TG 16:0_34:1

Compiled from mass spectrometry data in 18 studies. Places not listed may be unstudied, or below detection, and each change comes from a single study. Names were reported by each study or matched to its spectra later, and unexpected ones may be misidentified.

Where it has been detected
  blood plasma (Homo sapiens) [4 studies]
  liver (Mus musculus) [2 studies]
  blood serum (Bos taurus) [1 study]
  melanoma xenograft tumor (Homo sapiens with Mus musculus) [1 study]
  blood serum (Homo sapiens) [1 study]
  umbilical cord blood plasma (Homo sapiens) [1 study]
  MCF-7 cells (Homo sapiens) [1 study]
  T-47D cells (Homo sapiens) [1 study]
  feces (Homo sapiens) [1 study]
  A549 cells (Homo sapiens) [1 study]
  T3M4 cells (Homo sapiens) [1 study]
  bone marrow-derived macrophages (Mus musculus) [1 study]
  liver tumor (Mus musculus) [1 study]
  blood plasma (Mus musculus) [1 study]
  white adipose tissue (Myotis lucifugus) [1 study]
  liver (Rattus norvegicus) [1 study]

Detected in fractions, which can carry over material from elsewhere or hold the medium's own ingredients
  SH-SY5Y cells, endolysosomes (Homo sapiens) [1 study]

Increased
  long-chain triglyceride ketogenic diet vs control diet — plasma of mice bearing A375 human melanoma xenografts — 2× (n=11)
  LCT-MCT ketogenic diet vs control diet — plasma of mice bearing A375 human melanoma xenografts — 1.6× (n=10)
  long-chain triglyceride ketogenic diet vs control diet — plasma of mice bearing WM3000 human melanoma xenografts — 3× (n=12)
  LCT-MCT ketogenic diet vs control diet — plasma of mice bearing WM3000 human melanoma xenografts — 2.2× (n=12)
  long-chain triglyceride ketogenic diet vs control diet — plasma of mice bearing WM47 human melanoma xenografts — 4.3× (n=7)
  acetylated LDL preload vs untreated — bone marrow-derived macrophages from male C57BL/6J mice — 8.3× (n=4)
  TLR2 ligand (48 h) vs untreated — bone marrow-derived macrophages from male C57BL/6J mice — 3.5× (n=4)
  TLR3 ligand (48 h) vs untreated — bone marrow-derived macrophages from male C57BL/6J mice — 16× (n=4)
  TLR4 ligand (48 h) vs untreated — bone marrow-derived macrophages from male C57BL/6J mice — 50× (n=4); this study has 6 more such comparisons
  TLR2 ligand (24 h) vs untreated — bone marrow-derived macrophages differentiated in culture from C57BL/6J mice — 1.9× (n=4)
  TLR4 ligand (24 h) vs untreated — bone marrow-derived macrophages differentiated in culture from C57BL/6J mice — 1.6× (n=4)
  TLR7 ligand (24 h) vs untreated — bone marrow-derived macrophages differentiated in culture from C57BL/6J mice — 1.8× (n=4)
  TLR9 ligand (24 h) vs untreated — bone marrow-derived macrophages differentiated in culture from C57BL/6J mice — 2× (n=4); this study has 5 more such comparisons
  TLR2 ligand (48 h) vs untreated, wild type — bone marrow-derived macrophages from C57BL/6J mice — 5.3× (n=4)
  TLR3 ligand (48 h) vs untreated, wild type — bone marrow-derived macrophages from C57BL/6J mice — 6.5× (n=3)
  TLR4 ligand (48 h) vs untreated, wild type — bone marrow-derived macrophages from C57BL/6J mice — 18× (n=4)
  TLR2 ligand (48 h) vs untreated, TRIF knockout — bone marrow-derived macrophages from C57BL/6J mice — 4.5× (n=4); this study has 2 more such comparisons
  TLR2 ligand (48 h) vs untreated — bone marrow-derived macrophages from C57BL/6J mice — 4.6× (n=4)
  TLR3 ligand (48 h) vs untreated — bone marrow-derived macrophages from C57BL/6J mice — 17× (n=4)
  TLR4 ligand (48 h) vs untreated — bone marrow-derived macrophages from C57BL/6J mice — 24× (n=4)
  TLR7 ligand (48 h) vs untreated — bone marrow-derived macrophages from C57BL/6J mice — 22× (n=4); this study has 2 more such comparisons
  interferon-beta vs untreated — bone marrow-derived macrophages from C57BL/6J mice, wild-type — 2.1× (n=4)
  interferon-gamma vs untreated — bone marrow-derived macrophages from C57BL/6J mice, wild-type — 1.6× (n=4)
  TLR3 ligand vs untreated — bone marrow-derived macrophages from C57BL/6J mice, wild-type — 4.9× (n=4)
  TLR4 ligand vs untreated — bone marrow-derived macrophages from C57BL/6J mice, wild-type — 9.3× (n=4); this study has 4 more such comparisons
  high fat diet vs control diet, both PBS injected — liver of adult male C57BL/6N mice — 8.6× (n=4)
  chronic 10% CCl4 vs olive oil control — liver of adult male mice — 1.7× (n=6)
  giredestrant (2 days) vs DMSO — human MCF-7 breast cancer cells — 1.6× (n=4)
  giredestrant (7 days) vs DMSO — human MCF-7 breast cancer cells — 1.7× (n=4)
  giredestrant (1 nM, 7 days) vs DMSO — human MCF-7 breast cancer cells — 2.1× (n=4)
  palbociclib (200 nM, 7 days) vs DMSO — human MCF-7 breast cancer cells — 1.9× (n=4)
  giredestrant plus palbociclib (7 days) vs DMSO — human MCF-7 breast cancer cells — 3.5× (n=4)

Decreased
  doxycycline vs no doxycycline, luciferase construct — human A549 lung cancer cells with doxycycline-inducible NRF2 shRNA and rescue construct — 1.5× (n=4)
  giredestrant plus palbociclib (7 days) vs DMSO — human T-47D breast cancer cells — 1.9× (n=4)